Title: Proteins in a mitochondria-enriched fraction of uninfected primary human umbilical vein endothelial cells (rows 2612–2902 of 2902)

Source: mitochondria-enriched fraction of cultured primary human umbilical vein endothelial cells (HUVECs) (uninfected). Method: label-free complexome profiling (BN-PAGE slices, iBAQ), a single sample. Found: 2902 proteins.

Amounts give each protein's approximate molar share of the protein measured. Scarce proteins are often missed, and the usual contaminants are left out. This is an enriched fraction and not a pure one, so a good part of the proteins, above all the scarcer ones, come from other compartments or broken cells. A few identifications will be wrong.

• Dedicator of cytokinesis protein 4 (DOCK4)  1.2 ppm, known location: cell membrane and cell projection
• Trifunctional purine biosynthetic protein adenosine-3 (GART)  1.2 ppm
• Protein NDRG3 (NDRG3)  1.2 ppm
• WD repeat-containing protein 3 (WDR3)  1.2 ppm, known location: nucleus and nucleolus
• Importin subunit alpha-5 (KPNA1/KPNA5)  1.2 ppm, known location: cytoplasm and nucleus
• Ketosamine-3-kinase (FN3KRP)  1.2 ppm
• Protein AHNAK2 (AHNAK2)  1.1 ppm, known location: nucleus
• RNA cytidine acetyltransferase (NAT10)  1.1 ppm, known location: nucleus and nucleolus
• Dynein axonemal assembly factor 5 (DNAAF5)  1.1 ppm, known location: cytoplasm and dynein axonemal particle
• Cell cycle progression protein 1 (CCPG1)  1.1 ppm, known location: cytoplasmic granule membrane
• Protein C10 (C12orf57)  1.1 ppm, known location: cytoplasm
• Choline/ethanolaminephosphotransferase 1 (CEPT1)  1.1 ppm, known location: endoplasmic reticulum and nucleus
• Anamorsin (CIAPIN1)  1.1 ppm, known location: cytoplasm and nucleus
• 5'-nucleotidase domain-containing protein 1 (NT5DC1)  1.1 ppm
• Pre-mRNA-splicing factor SPF27 (BCAS2)  1.1 ppm, known location: nucleus and nucleolus
• Thioredoxin domain-containing protein 9 (TXNDC9)  1.1 ppm, known location: cytoplasm and nucleus
• Protein transport protein Sec24D (SEC24D)  1.1 ppm, known location: cytoplasmic vesicle and copii-coated vesicle membrane
• Fumarylacetoacetase (FAH)  1.1 ppm
• SUN domain-containing protein 2 (SUN2)  1.1 ppm, known location: nucleus and endosome membrane
• Spermatogenesis-associated protein 20 (SPATA20)  1 ppm, known location: secreted
• Protein GPR107 (GPR107)  1 ppm, known location: cell membrane and Golgi
• Mitotic spindle assembly checkpoint protein MAD1 (MAD1L1)  1 ppm, known location: nucleus and chromosome
• Exportin-T (XPOT)  1 ppm, known location: nucleus and cytoplasm
• Immunity-related GTPase family Q protein (IRGQ)  1 ppm, known location: lysosome and cytoplasmic vesicle
• Glycerol-3-phosphate phosphatase (PGP)  1 ppm
• Protein FAM50A (FAM50A)  1 ppm, known location: nucleus
• Myosin-14 (MYH14)  1 ppm
• Ras GTPase-activating protein 3 (RASA3)  1 ppm, known location: cell membrane
• Atlastin-2 (ATL2)  0.99 ppm, known location: endoplasmic reticulum
• Malonyl-CoA decarboxylase, mitochondrial (MLYCD)  0.98 ppm, known location: cytoplasm and mitochondrion
• DNA fragmentation factor subunit alpha (DFFA)  0.97 ppm, known location: cytoplasm
• Dual specificity protein phosphatase 3 (DUSP3)  0.96 ppm, known location: nucleus and cytoplasm
• Rho guanine nucleotide exchange factor 1 (ARHGEF1)  0.96 ppm, known location: cytoplasm and membrane
• Glutamine--fructose-6-phosphate aminotransferase [isomerizing] 1 (GFPT1)  0.96 ppm
• Threonine synthase-like 1 (THNSL1)  0.96 ppm
• Serine/arginine repetitive matrix protein 2 (SRRM2)  0.95 ppm, known location: nucleus
• Vezatin (VEZT)  0.95 ppm, known location: cell membrane and cell projection
• Gem-associated protein 5 (GEMIN5)  0.95 ppm, known location: nucleus and nucleoplasm
• 5'-AMP-activated protein kinase subunit gamma-1 (PRKAG1)  0.94 ppm
• Patatin-like phospholipase domain-containing protein 6 (PNPLA6)  0.94 ppm, known location: endoplasmic reticulum
• Ras-related protein Rab-2B (RAB2B)  0.94 ppm, known location: cell membrane and endoplasmic reticulum
• Exportin-5 (XPO5)  0.94 ppm, known location: nucleus and cytoplasm
• LYR motif-containing protein 2 (LYRM2)  0.93 ppm, known location: mitochondrion
• Neuronal cell adhesion molecule (NRCAM)  0.93 ppm, known location: cell membrane and cell projection
• Adhesion G protein-coupled receptor E5 (ADGRE5)  0.92 ppm, known location: cell membrane and secreted
• Centlein (CNTLN)  0.91 ppm, known location: cytoplasm and cytoskeleton
• Acetyl-CoA acetyltransferase, cytosolic (ACAT2)  0.91 ppm, known location: cytoplasm and cytosol
• Negative elongation factor B (NELFB)  0.9 ppm, known location: nucleus
• Superkiller complex protein 3 (SKIC3)  0.9 ppm, known location: cytoplasm and nucleus
• Exosome complex component 10 (EXOSC10)  0.89 ppm, known location: cytoplasm and nucleus
• Sideroflexin-2 (SFXN2)  0.89 ppm, known location: mitochondrion
• 1-phosphatidylinositol 4,5-bisphosphate phosphodiesterase gamma-1 (PLCG1)  0.89 ppm, known location: cell projection and lamellipodium
• Geranylgeranyl transferase type-2 subunit beta (RABGGTB)  0.89 ppm
• Deoxyhypusine synthase (DHPS)  0.89 ppm
• Mechanosensitive cation channel TMEM63B (TMEM63B)  0.89 ppm, known location: cell membrane and endoplasmic reticulum
• ATP-dependent 6-phosphofructokinase, liver type (PFKL)  0.88 ppm, known location: cytoplasm
• Thymidylate synthase (TYMS)  0.87 ppm, known location: nucleus and cytoplasm
• FYVE, RhoGEF and PH domain-containing protein 5 (FGD5)  0.87 ppm, known location: cytoplasm and cytoskeleton
• Double-strand break repair protein MRE11 (MRE11)  0.86 ppm, known location: nucleus and chromosome
• Protein unc-45 homolog A (UNC45A)  0.85 ppm, known location: cytoplasm and perinuclear region
• Ubiquitin-conjugating enzyme E2 J1 (UBE2J1)  0.85 ppm, known location: endoplasmic reticulum
• RRP12-like protein (RRP12)  0.85 ppm, known location: nucleus and nucleolus
• Oxysterol-binding protein-related protein 8 (OSBPL8)  0.84 ppm, known location: endoplasmic reticulum and nucleus
• RCC1-like G exchanging factor-like protein (RCC1L)  0.84 ppm, known location: mitochondrion
• Small subunit processome component 20 homolog (UTP20)  0.83 ppm, known location: nucleus and nucleolus
• Endoribonuclease YbeY (YBEY)  0.83 ppm, known location: nucleus
• Bis(5'-nucleosyl)-tetraphosphatase [asymmetrical] (NUDT2)  0.83 ppm
• Syntaxin-binding protein 2 (STXBP2)  0.82 ppm
• SEC23-interacting protein (SEC23IP)  0.81 ppm, known location: cytoplasmic vesicle and copii-coated vesicle membrane
• Ribonucleases P/MRP protein subunit POP1 (POP1)  0.8 ppm, known location: nucleus and nucleolus
• Rab11 family-interacting protein 5 (RAB11FIP5)  0.8 ppm, known location: cytoplasm and recycling endosome membrane
• DnaJ homolog subfamily C member 1 (DNAJC1)  0.8 ppm, known location: endoplasmic reticulum and nucleus
• Rho GTPase-activating protein 18 (ARHGAP18)  0.8 ppm, known location: cytoplasm
• Tyrosine-protein phosphatase non-receptor type 11 (PTPN11)  0.79 ppm, known location: cytoplasm and nucleus
• Receptor-type tyrosine-protein phosphatase alpha (PTPRA)  0.79 ppm, known location: cell membrane and cell junction
• Cingulin-like protein 1 (CGNL1)  0.78 ppm, known location: cell junction and tight junction
• TRPM8 channel-associated factor 2 (TCAF2)  0.78 ppm, known location: cell membrane
• DNA-directed RNA polymerase III subunit RPC1 (POLR3A)  0.77 ppm, known location: nucleus and cytoplasm
• Protein unc-119 homolog B (UNC119B)  0.76 ppm, known location: cell projection and cilium
• Phostensin (PPP1R18)  0.76 ppm, known location: cytoplasm and cytoskeleton
• Protein DDI1 homolog 2 (DDI2)  0.75 ppm, known location: cytoplasm and cytosol
• Cleavage and polyadenylation specificity factor subunit 1 (CPSF1)  0.74 ppm, known location: nucleus and nucleoplasm
• Cytokine-like nuclear factor N-PAC (GLYR1)  0.74 ppm, known location: nucleus and chromosome
• Transmembrane protein 164 (TMEM164)  0.74 ppm, known location: membrane
• Rab3 GTPase-activating protein non-catalytic subunit (RAB3GAP2)  0.72 ppm, known location: cytoplasm and endoplasmic reticulum
• Deoxyribose-phosphate aldolase (DERA)  0.72 ppm, known location: cytoplasm and cytoplasmic granule
• E3 ubiquitin-protein ligase LRSAM1 (LRSAM1)  0.72 ppm
• Symplekin (SYMPK)  0.72 ppm, known location: cytoplasm and cytoskeleton
• DNA-directed RNA polymerase II subunit RPB2 (POLR2B)  0.71 ppm, known location: nucleus
• Protein-lysine N-trimethyltransferase SMYD5 (SMYD5)  0.71 ppm, known location: cytoplasm
• Nucleoporin p58/p45 (NUP58)  0.71 ppm, known location: nucleus and nuclear pore complex
• ATP-dependent DNA helicase Q1 (RECQL)  0.68 ppm, known location: nucleus
• Phosphoribosyl pyrophosphate synthase-associated protein 1 (PRPSAP1)  0.67 ppm
• Peroxisomal membrane protein PEX13 (PEX13)  0.67 ppm, known location: peroxisome
• Ran-binding protein 6 (RANBP6)  0.66 ppm, known location: cytoplasm and nucleus
• Ribosomal RNA small subunit methyltransferase NEP1 (EMG1)  0.66 ppm, known location: nucleus and nucleolus
• 1-phosphatidylinositol 4,5-bisphosphate phosphodiesterase beta-3 (PLCB3)  0.66 ppm, known location: cytoplasm and membrane
• BOS complex subunit NOMO1 (NOMO1)  0.63 ppm, known location: endoplasmic reticulum
• Guided entry of tail-anchored proteins factor CAMLG (CAMLG)  0.63 ppm, known location: endoplasmic reticulum
• Inverted formin-2 (INF2)  0.63 ppm, known location: cytoplasm and perinuclear region
• Argininosuccinate lyase (ASL)  0.62 ppm
• Dihydrofolate reductase (DHFR/DHFR2)  0.62 ppm, known location: mitochondrion and cytoplasm
• Aldehyde dehydrogenase family 16 member A1 (ALDH16A1)  0.62 ppm
• GPI ethanolamine phosphate transferase 2, catalytic subunit (PIGG)  0.6 ppm, known location: endoplasmic reticulum
• Adhesion G-protein coupled receptor G6 (ADGRG6)  0.6 ppm, known location: cell membrane
• Protein farnesyltransferase/geranylgeranyltransferase type-1 subunit alpha (FNTA)  0.6 ppm
• Arylsulfatase A (ARSA)  0.59 ppm, known location: endoplasmic reticulum and lysosome
• Intermembrane lipid transfer protein VPS13C (VPS13C)  0.59 ppm, known location: mitochondrion and lipid droplet
• Protein O-glucosyltransferase 2 (POGLUT2)  0.59 ppm, known location: endoplasmic reticulum
• Phospholipid-transporting ATPase IF (ATP11B)  0.59 ppm, known location: recycling endosome membrane and early endosome
• Transcription elongation factor SPT5 (SUPT5H)  0.58 ppm, known location: nucleus
• Syntaxin-18 (STX18)  0.58 ppm, known location: endoplasmic reticulum and Golgi
• Clathrin heavy chain 2 (CLTCL1)  0.57 ppm, known location: cytoplasmic vesicle membrane and membrane
• Protein jagged-2 (JAG2)  0.57 ppm, known location: membrane
• SWI/SNF complex subunit SMARCC1 (SMARCC1)  0.57 ppm, known location: nucleus and cytoplasm
• Late secretory pathway protein AVL9 homolog (AVL9)  0.57 ppm, known location: recycling endosome and membrane
• Double-stranded RNA-specific adenosine deaminase (ADAR)  0.56 ppm, known location: cytoplasm and nucleus
• STE20-like serine/threonine-protein kinase (SLK)  0.55 ppm, known location: cytoplasm
• Regulator of nonsense transcripts 1 (UPF1)  0.55 ppm, known location: cytoplasm and p-body
• Steryl-sulfatase (STS)  0.55 ppm, known location: cytoplasmic vesicle and secretory vesicle
• Nesprin-1 (SYNE1)  0.55 ppm, known location: nucleus and cytoplasm
• Large proline-rich protein BAG6 (BAG6)  0.55 ppm, known location: cytoplasm and cytosol
• PALM2-AKAP2 fusion protein (PALM2AKAP2)  0.54 ppm, known location: apical cell membrane
• Adenylyl cyclase-associated protein 2 (CAP2)  0.53 ppm, known location: cell membrane
• SNARE-associated protein Snapin (SNAPIN)  0.53 ppm, known location: membrane and cytoplasm
• RNA binding protein fox-1 homolog 2 (RBFOX2)  0.53 ppm, known location: nucleus and cytoplasm
• Treacle protein (TCOF1)  0.52 ppm, known location: nucleus and nucleolus
• Developmentally-regulated GTP-binding protein 2 (DRG2)  0.52 ppm, known location: nucleus and cytoplasm
• Formin-like protein 2 (FMNL2)  0.51 ppm, known location: cytoplasm
• Dimethyladenosine transferase 2, mitochondrial (TFB2M)  0.51 ppm, known location: mitochondrion
• 2-oxoadipate dehydrogenase complex component E1 (DHTKD1)  0.51 ppm, known location: mitochondrion
• CTP synthase 2 (CTPS2)  0.51 ppm
• Claudin domain-containing protein 1 (CLDND1)  0.51 ppm, known location: cell junction and tight junction
• Damage-control phosphatase ARMT1 (ARMT1)  0.5 ppm
• Myelin protein zero-like protein 1 (MPZL1)  0.49 ppm, known location: membrane
• Integrin-linked kinase-associated serine/threonine phosphatase 2C (ILKAP)  0.49 ppm, known location: cytoplasm
• Glucoside xylosyltransferase 1 (GXYLT1)  0.49 ppm, known location: membrane
• 5-hydroxymethyl-dUMP N-hydrolase (DNPH1)  0.48 ppm, known location: cytoplasm and nucleus
• Protein kinase C delta type (PRKCD)  0.48 ppm, known location: cytoplasm and perinuclear region
• Scavenger receptor class A member 3 (SCARA3)  0.48 ppm, known location: endoplasmic reticulum and Golgi
• General transcription factor 3C polypeptide 5 (GTF3C5)  0.48 ppm, known location: nucleus
• Polyadenylate-binding protein-interacting protein 1 (PAIP1)  0.47 ppm, known location: cytoplasm
• HEAT repeat-containing protein 3 (HEATR3)  0.47 ppm
• Ubiquitin carboxyl-terminal hydrolase isozyme L5 (UCHL5)  0.47 ppm, known location: cytoplasm and nucleus
• Complex I assembly factor TIMMDC1, mitochondrial (TIMMDC1)  0.47 ppm, known location: mitochondrion
• 12S rRNA N(4)-cytidine methyltransferase METTL15 (METTL15)  0.47 ppm, known location: mitochondrion
• Protein EFR3 homolog A (EFR3A)  0.46 ppm, known location: cell membrane and cytoplasm
• Transportin-3 (TNPO3)  0.46 ppm, known location: nucleus and cytoplasm
• ABI gene family member 3 (ABI3)  0.45 ppm, known location: cytoplasm
• Serine/threonine-protein kinase MRCK alpha (CDC42BPA)  0.44 ppm, known location: cytoplasm and cell projection
• Protein numb homolog (NUMB)  0.44 ppm, known location: cell membrane and endosome membrane
• Thimet oligopeptidase (THOP1)  0.44 ppm, known location: cytoplasm
• La-related protein 1 (LARP1)  0.43 ppm, known location: cytoplasm and cytoplasmic granule
• Tyrosine-protein phosphatase non-receptor type 23 (PTPN23)  0.43 ppm, known location: nucleus and cytoplasm
• GTPase-activating protein and VPS9 domain-containing protein 1 (GAPVD1)  0.43 ppm, known location: membrane and endosome
• Geranylgeranyl transferase type-2 subunit alpha (RABGGTA)  0.41 ppm
• N-alpha-acetyltransferase 25, NatB auxiliary subunit (NAA25)  0.41 ppm, known location: cytoplasm
• Magnesium transporter MRS2 homolog, mitochondrial (MRS2)  0.41 ppm, known location: mitochondrion
• Uncharacterized protein C1orf122 (C1orf122)  0.4 ppm
• SRSF protein kinase 1 (SRPK1)  0.39 ppm, known location: cytoplasm and nucleus
• Sister chromatid cohesion protein PDS5 homolog A (PDS5A)  0.39 ppm, known location: nucleus
• Plakophilin-1 (PKP1)  0.39 ppm, known location: cell junction and desmosome
• Vacuolar protein sorting-associated protein 4B (VPS4B)  0.39 ppm, known location: late endosome membrane
• AP-3 complex subunit sigma-1 (AP3S1)  0.39 ppm, known location: Golgi and cytoplasmic vesicle membrane
• C-type mannose receptor 2 (MRC2)  0.38 ppm, known location: membrane
• Pre-mRNA 3'-end-processing factor FIP1 (FIP1L1)  0.38 ppm, known location: nucleus
• Transcription and mRNA export factor ENY2 (ENY2)  0.38 ppm, known location: nucleus and nucleoplasm
• Neurabin-2 (PPP1R9B)  0.38 ppm, known location: cytoplasm and cytoskeleton
• DnaJ homolog subfamily C member 13 (DNAJC13)  0.37 ppm, known location: early endosome and early endosome membrane
• General transcription factor 3C polypeptide 3 (GTF3C3)  0.37 ppm, known location: nucleus
• DNA mismatch repair protein Msh6 (MSH6)  0.37 ppm, known location: nucleus and chromosome
• Sec1 family domain-containing protein 2 (SCFD2)  0.36 ppm
• Serine/arginine repetitive matrix protein 1 (SRRM1)  0.36 ppm, known location: nucleus
• General transcription factor IIF subunit 1 (GTF2F1)  0.35 ppm, known location: nucleus
• Putative hydroxypyruvate isomerase (HYI)  0.34 ppm
• Contactin-associated protein-like 3 (CNTNAP3)  0.34 ppm, known location: cell membrane and secreted
• Serine/threonine-protein kinase MRCK beta (CDC42BPB)  0.33 ppm, known location: cytoplasm and cell membrane
• Nuclear pore complex protein Nup153 (NUP153)  0.33 ppm, known location: nucleus and nuclear pore complex
• Cytoplasmic dynein 1 light intermediate chain 2 (DYNC1LI2)  0.33 ppm, known location: cytoplasm and cytoskeleton
• Focadhesin (FOCAD)  0.33 ppm, known location: cell junction and focal adhesion
• Sarcolemmal membrane-associated protein (SLMAP)  0.33 ppm, known location: cell membrane and sarcolemma
• E3 ubiquitin-protein ligase UBR4 (UBR4)  0.32 ppm, known location: cytoplasm and cytoskeleton
• YLP motif-containing protein 1 (YLPM1)  0.32 ppm, known location: nucleus
• von Willebrand factor A domain-containing protein 8 (VWA8)  0.31 ppm, known location: mitochondrion and peroxisome
• Solute carrier family 12 member 7 (SLC12A7)  0.31 ppm, known location: cell membrane
• Prostaglandin reductase 1 (PTGR1)  0.31 ppm, known location: cytoplasm
• Tubulin alpha-4A chain (TUBA4A)  0.3 ppm, known location: cytoplasm and cytoskeleton
• Probable phospholipid-transporting ATPase IIB (ATP9B)  0.29 ppm, known location: Golgi
• Interleukin-3 receptor subunit alpha (IL3RA)  0.29 ppm, known location: cell membrane
• Protein bicaudal D homolog 2 (BICD2)  0.29 ppm, known location: Golgi and cytoplasm
• Dimethyladenosine transferase 1, mitochondrial (TFB1M)  0.29 ppm, known location: mitochondrion
• Sulfiredoxin-1 (SRXN1)  0.28 ppm, known location: cytoplasm
• Partner of Y14 and mago (PYM1)  0.28 ppm, known location: cytoplasm and nucleus
• CCR4-NOT transcription complex subunit 1 (CNOT1)  0.27 ppm, known location: cytoplasm and p-body
• COMM domain-containing protein 9 (COMMD9)  0.27 ppm, known location: nucleus and cytoplasmic vesicle
• Serine/threonine-protein kinase OSR1 (OXSR1)  0.27 ppm, known location: cytoplasm
• Girdin (CCDC88A)  0.26 ppm, known location: cell membrane and cytoplasm
• Helicase MOV-10 (MOV10)  0.26 ppm, known location: cytoplasm and p-body
• Afadin (AFDN)  0.26 ppm, known location: cell junction and adherens junction
• ELKS/Rab6-interacting/CAST family member 1 (ERC1/ERC2)  0.25 ppm, known location: cytoplasm and cytoskeleton
• Battenin (CLN3)  0.25 ppm, known location: lysosome and late endosome
• Laminin subunit alpha-5 (LAMA5)  0.24 ppm, known location: secreted and extracellular space
• GRIP and coiled-coil domain-containing protein 2 (GCC2)  0.24 ppm, known location: cytoplasm and Golgi
• Zinc finger CCHC domain-containing protein 8 (ZCCHC8)  0.24 ppm, known location: nucleus and nucleoplasm
• Conserved oligomeric Golgi complex subunit 6 (COG6)  0.24 ppm, known location: Golgi
• Anaphase-promoting complex subunit 1 (ANAPC1)  0.23 ppm
• SH3KBP1-binding protein 1 (SHKBP1)  0.23 ppm, known location: lysosome
• E3 ubiquitin-protein ligase TRIP12 (TRIP12)  0.23 ppm, known location: nucleus and nucleoplasm
• SWI/SNF-related matrix-associated actin-dependent regulator of chromatin subfamily A member 4 (SMARCA4/SMARCA2)  0.22 ppm, known location: nucleus
• Enhancer of mRNA-decapping protein 4 (EDC4)  0.22 ppm, known location: cytoplasm and p-body
• Long-chain fatty acid transport protein 3 (SLC27A3)  0.22 ppm, known location: mitochondrion
• Structural maintenance of chromosomes flexible hinge domain-containing protein 1 (SMCHD1)  0.2 ppm, known location: chromosome
• Peptidyl-prolyl cis-trans isomerase-like 4 (PPIL4)  0.2 ppm, known location: nucleus
• Ubiquitin conjugation factor E4 A (UBE4A)  0.2 ppm, known location: cytoplasm
• ATP-binding cassette sub-family F member 1 (ABCF1)  0.2 ppm, known location: cytoplasm and nucleus
• Unconventional myosin-VI (MYO6)  0.19 ppm, known location: Golgi and nucleus
• Transmembrane protein 120A (TMEM120A)  0.19 ppm, known location: cell membrane and nucleus
• Constitutive coactivator of PPAR-gamma-like protein 1 (FAM120A)  0.19 ppm, known location: cytoplasm and cell membrane
• Metastasis-associated protein MTA1 (MTA1/MTA3)  0.18 ppm, known location: nucleus and cytoplasm
• Ubiquitin-associated protein 2-like (UBAP2L)  0.18 ppm, known location: nucleus and chromosome
• Protein transport protein Sec24B (SEC24B)  0.18 ppm, known location: cytoplasmic vesicle and copii-coated vesicle membrane
• Sodium/hydrogen exchanger 6 (SLC9A6)  0.18 ppm, known location: endosome membrane and recycling endosome membrane
• Dystonin (DST)  0.18 ppm, known location: cytoplasm and cytoskeleton
• Protein ITPRID2 (ITPRID2)  0.17 ppm, known location: cytoplasm
• GTPase IMAP family member 8 (GIMAP8)  0.17 ppm, known location: endoplasmic reticulum and Golgi
• Kinetochore-associated protein 1 (KNTC1)  0.17 ppm, known location: cytoplasm and nucleus
• Nuclear pore complex protein Nup133 (NUP133)  0.17 ppm, known location: nucleus and nuclear pore complex
• Protein C-mannosyl-transferase DPY19L3 (DPY19L3)  0.16 ppm, known location: endoplasmic reticulum
• Glycogen debranching enzyme (AGL)  0.16 ppm, known location: cytoplasm
• Probable aminopeptidase NPEPL1 (NPEPL1)  0.16 ppm
• Caspase recruitment domain-containing protein 8 (CARD8)  0.16 ppm, known location: cytoplasm and nucleus
• Ribose-phosphate pyrophosphokinase 1 (PRPS1/PRPS1L1)  0.16 ppm
• FAST kinase domain-containing protein 5, mitochondrial (FASTKD5)  0.15 ppm, known location: mitochondrion
• Protein flightless-1 homolog (FLII)  0.15 ppm, known location: nucleus and cytoplasm
• Ras-related GTP-binding protein A (RRAGA)  0.15 ppm, known location: cytoplasm and nucleus
• Serine/threonine-protein kinase 11-interacting protein (STK11IP)  0.14 ppm, known location: cytoplasm
• Carbohydrate sulfotransferase 14 (CHST14)  0.14 ppm, known location: Golgi
• Nucleoporin NUP188 (NUP188)  0.13 ppm, known location: nucleus and nuclear pore complex
• E3 ubiquitin-protein ligase NEDD4-like (NEDD4L)  0.13 ppm, known location: cytoplasm and Golgi
• Ran-binding protein 3 (RANBP3)  0.13 ppm, known location: cytoplasm and nucleus
• CTTNBP2 N-terminal-like protein (CTTNBP2NL)  0.13 ppm, known location: cell projection and lamellipodium
• Transient receptor potential cation channel subfamily M member 4 (TRPM4)  0.12 ppm, known location: cell membrane and endoplasmic reticulum
• Ran guanine nucleotide release factor (RANGRF)  0.12 ppm, known location: nucleus and cytoplasm
• Phosphoserine phosphatase (PSPH)  0.12 ppm, known location: cytoplasm and cytosol
• tRNA (adenine(58)-N(1))-methyltransferase non-catalytic subunit TRM6 (TRMT6)  0.12 ppm, known location: nucleus
• Acyl-protein thioesterase 2 (LYPLA2)  0.11 ppm, known location: cytoplasm
• Caspase recruitment domain-containing protein 19 (CARD19)  0.11 ppm, known location: nucleus and endoplasmic reticulum
• Torsin-4A (TOR4A)  0.1 ppm, known location: membrane
• D-beta-hydroxybutyrate dehydrogenase, mitochondrial (BDH1)  0.096 ppm, known location: mitochondrion
• U4/U6.U5 tri-snRNP-associated protein 1 (SART1)  0.095 ppm, known location: nucleus
• Alpha-N-acetylglucosaminidase (NAGLU)  0.094 ppm, known location: lysosome
• Phosphoglucomutase-1 (PGM1)  0.093 ppm, known location: cytoplasm
• DNA repair protein XRCC4 (XRCC4)  0.09 ppm, known location: nucleus and chromosome
• Activating signal cointegrator 1 complex subunit 3 (ASCC3)  0.087 ppm, known location: nucleus and cytoplasm
• RAD50-interacting protein 1 (RINT1)  0.086 ppm, known location: cytoplasm and endoplasmic reticulum
• Cytoskeleton-associated protein 5 (CKAP5)  0.086 ppm, known location: cytoplasm and cytoskeleton
• Conserved oligomeric Golgi complex subunit 5 (COG5)  0.085 ppm, known location: cytoplasm and cytosol
• T-cell immunomodulatory protein (ITFG1)  0.084 ppm, known location: secreted and membrane
• Conserved oligomeric Golgi complex subunit 7 (COG7)  0.083 ppm, known location: Golgi
• Receptor-type tyrosine-protein phosphatase F (PTPRF)  0.081 ppm, known location: membrane
• Vacuolar protein sorting-associated protein 41 homolog (VPS41)  0.081 ppm, known location: endosome membrane and late endosome membrane
• Conserved oligomeric Golgi complex subunit 4 (COG4)  0.081 ppm, known location: cytoplasm and cytosol
• Nesprin-3 (SYNE3)  0.078 ppm, known location: nucleus and rough endoplasmic reticulum
• AP-3 complex subunit delta-1 (AP3D1)  0.078 ppm, known location: cytoplasm and Golgi
• Transmembrane protein 161A (TMEM161A)  0.076 ppm, known location: membrane
• Golgin subfamily B member 1 (GOLGB1)  0.076 ppm, known location: Golgi
• DnaJ homolog subfamily C member 2 (DNAJC2)  0.075 ppm, known location: nucleus and cytoplasm
• WD repeat-containing protein 11 (WDR11)  0.071 ppm, known location: cytoplasm and cytoskeleton
• Clathrin interactor 1 (CLINT1)  0.063 ppm, known location: cytoplasm and perinuclear region
• 182 kDa tankyrase-1-binding protein (TNKS1BP1)  0.056 ppm, known location: nucleus and cytoplasm
• Anion exchange protein 2 (SLC4A2)  0.056 ppm, known location: apical cell membrane and basolateral cell membrane
• Uncharacterized protein FLJ45252 (AAK1)  0.054 ppm
• General transcription factor 3C polypeptide 1 (GTF3C1)  0.052 ppm, known location: nucleus
• Lipopolysaccharide-responsive and beige-like anchor protein (LRBA)  0.048 ppm, known location: cell membrane and endoplasmic reticulum
• Nesprin-2 (SYNE2)  0.047 ppm, known location: nucleus and sarcoplasmic reticulum membrane
• TATA-binding protein-associated factor 172 (BTAF1)  0.046 ppm, known location: nucleus
• Titin (TTN)  0.045 ppm, known location: cytoplasm and nucleus
• Serine/threonine-protein phosphatase 4 regulatory subunit 1 (PPP4R1)  0.042 ppm
• Unconventional myosin-Ib (MYO1B)  0.04 ppm
• Endoplasmic reticulum lectin 1 (ERLEC1)  0.036 ppm, known location: endoplasmic reticulum
• Transcription elongation factor SPT6 (SUPT6H)  0.036 ppm, known location: nucleus
• Tubulin beta-3 chain (TUBB3)  0.035 ppm, known location: cytoplasm and cytoskeleton
• Exportin-7 (XPO7)  0.031 ppm, known location: cytoplasm and nucleus
• ATP-dependent RNA helicase DHX29 (DHX29)  0.031 ppm, known location: cytoplasm
• Importin-11 (IPO11)  0.03 ppm, known location: cytoplasm and nucleus
• Disks large homolog 1 (DLG1)  0.027 ppm, known location: cell membrane and basolateral cell membrane
• Phosphatidylinositol 4-kinase alpha (PI4KA)  0.026 ppm, known location: cytoplasm and cell membrane
• WASH complex subunit 5 (WASHC5)  0.023 ppm, known location: cytoplasm and cytosol
• Replication factor C subunit 1 (RFC1)  0.023 ppm, known location: nucleus
• Intermembrane lipid transfer protein VPS13A (VPS13A)  0.019 ppm, known location: mitochondrion and endoplasmic reticulum
• Dual E2 ubiquitin-conjugating enzyme/E3 ubiquitin-protein ligase BIRC6 (BIRC6)  0.011 ppm, known location: Golgi and endosome